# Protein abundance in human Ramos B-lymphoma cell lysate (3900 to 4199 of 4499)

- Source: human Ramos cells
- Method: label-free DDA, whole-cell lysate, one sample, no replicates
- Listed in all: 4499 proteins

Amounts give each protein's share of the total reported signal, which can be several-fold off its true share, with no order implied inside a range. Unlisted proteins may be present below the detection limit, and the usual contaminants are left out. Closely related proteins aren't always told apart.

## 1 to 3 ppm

| gene | accession |
| --- | --- |
| ABCC1 | P33527 |
| ABITRAM | Q9NX38 |
| ACTR8 | Q9H981 |
| AEBP2 | Q6ZN18 |
| AGGF1 | Q8N302 |
| AKT1S1 | Q96B36 |
| AKT2 | P31751 |
| ALG1 | Q9BT22 |
| ALKBH7 | Q9BT30 |
| AMFR | Q9UKV5 |
| AMPD3 | Q01432 |
| ANAPC2 | Q9UJX6 |
| ANKMY2 | Q8IV38 |
| ANLN | Q9NQW6 |
| APOOL | Q6UXV4 |
| ARHGAP30 | Q7Z6I6 |
| ARID1B | Q8NFD5 |
| ARMC10 | Q8N2F6 |
| ARMCX3 | Q9UH62 |
| ARMH3 | Q5T2E6 |
| ARNT | P27540 |
| ATAD5 | Q96QE3 |
| ATP6V0A2 | Q9Y487 |
| ATR | Q13535 |
| BANP | Q8N9N5 |
| BCAS3 | Q9H6U6 |
| BNIP2 | Q12982 |
| BRD8 | Q9H0E9 |
| C15orf39 | Q6ZRI6 |
| C1orf50 | Q9BV19 |
| CACTIN | Q8WUQ7 |
| CCDC174 | Q6PII3 |
| CCDC93 | Q567U6 |
| CCNL1 | Q9UK58 |
| CDC26 | Q8NHZ8 |
| CDK17 | Q00537 |
| CFAP36 | Q96G28 |
| CIB1 | Q99828 |
| CINP | Q9BW66 |
| CLASRP | Q8N2M8 |
| CLIP1 | P30622 |
| CLSPN | Q9HAW4 |
| CLTCL1 | P53675 |
| CNOT11 | Q9UKZ1 |
| COG6 | Q9Y2V7 |
| COG7 | P83436 |
| COQ8A | Q8NI60 |
| CSNK1E | P49674 |
| CSNK1G2 | P78368 |
| D2HGDH | Q8N465 |
| DCAF1 | Q9Y4B6 |
| DDX28 | Q9NUL7 |
| DHRS7 | Q9Y394 |
| DHX40 | Q8IX18 |
| DMAP1 | Q9NPF5 |
| DNAJB2 | P25686 |
| DNAJC24 | Q6P3W2 |
| DNLZ | Q5SXM8 |
| DTL | Q9NZJ0 |
| ECT2 | Q9H8V3 |
| EDEM3 | Q9BZQ6 |
| EHBP1L1 | Q8N3D4 |
| ERCC3 | P19447 |
| ERCC5 | P28715 |
| ERGIC2 | Q96RQ1 |
| ERICH1 | Q86X53 |
| ERLEC1 | Q96DZ1 |
| ETFDH | Q16134 |
| EXOC8 | Q8IYI6 |
| FAIM | Q9NVQ4 |
| FAM98C | Q17RN3 |
| FGD3 | Q5JSP0 |
| FHOD1 | Q9Y613 |
| FLI1 | Q01543 |
| FOCAD | Q5VW36 |
| FOXJ3 | Q9UPW0 |
| FOXP1 | Q9H334 |
| FRMD8 | Q9BZ67 |
| FUT8 | Q9BYC5 |
| GAB1 | Q13480 |
| GCC1 | Q96CN9 |
| GDAP2 | Q9NXN4 |
| GEMIN8 | Q9NWZ8 |
| GHDC | Q8N2G8 |
| GID4 | Q8IVV7 |
| GMEB1 | Q9Y692 |
| GMEB2 | Q9UKD1 |
| GNPDA2 | Q8TDQ7 |
| GTF3C3 | Q9Y5Q9 |
| GUF1 | Q8N442 |
| HAUS6 | Q7Z4H7 |
| HDHD3 | Q9BSH5 |
| HELZ | P42694 |
| HIF1AN | Q9NWT6 |
| HIRA | P54198 |
| HMG20B | Q9P0W2 |
| HSCB | Q8IWL3 |
| HYCC1 | Q9BYI3 |
| IFIH1 | Q9BYX4 |
| IFRD2 | Q12894 |
| IL10RB | Q08334 |
| INTS1 | Q8N201 |
| INTS5 | Q6P9B9 |
| IRF8 | Q02556 |
| ISCA1 | Q9BUE6 |
| ITCH | Q96J02 |
| ITFG2 | Q969R8 |
| JAK3 | P52333 |
| JUND | P17535 |
| KAT8 | Q9H7Z6 |
| KBTBD8 | Q8NFY9 |
| KCMF1 | Q9P0J7 |
| KCTD5 | Q9NXV2 |
| KIAA2013 | Q8IYS2 |
| KIF18B | Q86Y91 |
| KIF21B | O75037 |
| KLC2 | Q9H0B6 |
| KLF12 | Q9Y4X4 |
| KLF16 | Q9BXK1 |
| KLHDC4 | Q8TBB5 |
| KNL1 | Q8NG31 |
| KRIT1 | O00522 |
| LEMD3 | Q9Y2U8 |
| LGMN | Q99538 |
| LIPA | P38571 |
| LIPE | Q05469 |
| LLGL1 | Q15334 |
| LPCAT1 | Q8NF37 |
| LRRC8D | Q7L1W4 |
| LUZP1 | Q86V48 |
| LY75 | O60449 |
| MAIP1 | Q8WWC4 |
| MALSU1 | Q96EH3 |
| MAN1A1 | P33908 |
| MAN2A1 | Q16706 |
| MAN2C1 | Q9NTJ4 |
| MAP4K2 | Q12851 |
| MAZ | P56270 |
| MBP | P02686 |
| MCRS1 | Q96EZ8 |
| MEA1 | Q16626 |
| MECP2 | P51608 |
| MED15 | Q96RN5 |
| MED16 | Q9Y2X0 |
| MED17 | Q9NVC6 |
| MEX3C | Q5U5Q3 |
| MGA | Q8IWI9 |
| MIA2 | Q96PC5 |
| MICU2 | Q8IYU8 |
| MINPP1 | Q9UNW1 |
| MKRN1 | Q9UHC7 |
| MLLT11 | Q13015 |
| MLST8 | Q9BVC4 |
| MMS22L | Q6ZRQ5 |
| MPHOSPH6 | Q99547 |
| MRPL17 | Q9NRX2 |
| MRPS6 | P82932 |
| MTMR9 | Q96QG7 |
| MVB12A | Q96EY5 |
| MYO5A | Q9Y4I1 |
| NAA40 | Q86UY6 |
| NAGLU | P54802 |
| NCALD | P61601 |
| NCAPH2 | Q6IBW4 |
| NCOR2 | Q9Y618 |
| NDUFA11 | Q86Y39 |
| NIPBL | Q6KC79 |
| NOL12 | Q9UGY1 |
| NOL4L | Q96MY1 |
| NT5DC2 | Q9H857 |
| NTHL1 | P78549 |
| OSBPL10 | Q9BXB5 |
| OTUD4 | Q01804 |
| OXR1 | Q8N573 |
| PAM16 | Q9Y3D7 |
| PARP14 | Q460N5 |
| PBX2 | P40425 |
| PDCL | Q13371 |
| PDF | Q9HBH1 |
| PDK1 | Q15118 |
| PDLIM2 | Q96JY6 |
| PEG10 | Q86TG7 |
| PEX5 | P50542 |
| PHACTR4 | Q8IZ21 |
| PHKA2 | P46019 |
| PI4K2A | Q9BTU6 |
| PIGT | Q969N2 |
| PIK3CA | P42336 |
| PIP5K1A | Q99755 |
| PKIG | Q9Y2B9 |
| PLCB3 | Q01970 |
| PMF1 | Q6P1K2 |
| PMS2CL | Q68D20 |
| POLR2F | P61218 |
| POLR3H | Q9Y535 |
| PPFIA1 | Q13136 |
| PPOX | P50336 |
| PPP4R1 | Q8TF05 |
| PRKAG1 | P54619 |
| PRMT7 | Q9NVM4 |
| PSMA8 | Q8TAA3 |
| PTK2 | Q05397 |
| PTPMT1 | Q8WUK0 |
| PTPRA | P18433 |
| PURB | Q96QR8 |
| PUS3 | Q9BZE2 |
| QSER1 | Q2KHR3 |
| R3HDM4 | Q96D70 |
| RAB9A | P51151 |
| RABGEF1 | Q9UJ41 |
| RAC3 | P60763 |
| RAD51AP1 | Q96B01 |
| RALGPS2 | Q86X27 |
| RANBP10 | Q6VN20 |
| RAP2C | Q9Y3L5 |
| RASA2 | Q15283 |
| RBFA | Q8N0V3 |
| RDH13 | Q8NBN7 |
| RELB | Q01201 |
| RHBDF2 | Q6PJF5 |
| RING1 | Q06587 |
| RIPOR2 | Q9Y4F9 |
| RLIG1 | Q8N999 |
| RMI2 | Q96E14 |
| RNF126 | Q9BV68 |
| RNF138 | Q8WVD3 |
| RPS27 | P42677 |
| RRAS | P10301 |
| SELENOO | Q9BVL4 |
| SETD2 | Q9BYW2 |
| SETDB1 | Q15047 |
| SETX | Q7Z333 |
| SGF29 | Q96ES7 |
| SGO2 | Q562F6 |
| SKA2 | Q8WVK7 |
| SLC12A9 | Q9BXP2 |
| SLC27A4 | Q6P1M0 |
| SLC35E1 | Q96K37 |
| SMAD3 | P84022 |
| SMAD5 | Q99717 |
| SMPD4 | Q9NXE4 |
| SMYD3 | Q9H7B4 |
| SNIP1 | Q8TAD8 |
| SP140 | Q13342 |
| SPC24 | Q8NBT2 |
| SPDL1 | Q96EA4 |
| SPTY2D1 | Q68D10 |
| SRBD1 | Q8N5C6 |
| SRSF8 | Q9BRL6 |
| STARD7 | Q9NQZ5 |
| STRN4 | Q9NRL3 |
| SURF1 | Q15526 |
| TAF8 | Q7Z7C8 |
| TCF20 | Q9UGU0 |
| TCP11L1 | Q9NUJ3 |
| TENT4B | Q8NDF8 |
| TEX264 | Q9Y6I9 |
| THEMIS2 | Q5TEJ8 |
| THTPA | Q9BU02 |
| TIMM10B | Q9Y5J6 |
| TIPIN | Q9BVW5 |
| TMEM205 | Q6UW68 |
| TMX4 | Q9H1E5 |
| TNRC6B | Q9UPQ9 |
| TOLLIP | Q9H0E2 |
| TOR1AIP1 | Q5JTV8 |
| TRAPPC12 | Q8WVT3 |
| TRAPPC9 | Q96Q05 |
| TRIM38 | O00635 |
| TRIP11 | Q15643 |
| TRIP4 | Q15650 |
| TRMT11 | Q7Z4G4 |
| TSG101 | Q99816 |
| TSR3 | Q9UJK0 |
| TUBGCP3 | Q96CW5 |
| TXNRD2 | Q9NNW7 |
| UBASH3B | Q8TF42 |
| UBE3C | Q15386 |
| UBN2 | Q6ZU65 |
| UNK | Q9C0B0 |
| USP24 | Q9UPU5 |
| VAMP3 | Q15836 |
| VAMP7 | P51809 |
| VMP1 | Q96GC9 |
| VPS52 | Q8N1B4 |
| VRK2 | Q86Y07 |
| VRK3 | Q8IV63 |
| WDCP | Q9H6R7 |
| WDR13 | Q9H1Z4 |
| WRNIP1 | Q96S55 |
| XIAP | P98170 |
| XPA | P23025 |
| YOD1 | Q5VVQ6 |
| YPEL5 | P62699 |
| ZCCHC4 | Q9H5U6 |
| ZHX1 | Q9UKY1 |
| ZMYM4 | Q5VZL5 |
| ZNF281 | Q9Y2X9 |
| ZNF318 | Q5VUA4 |
| ZNF644 | Q9H582 |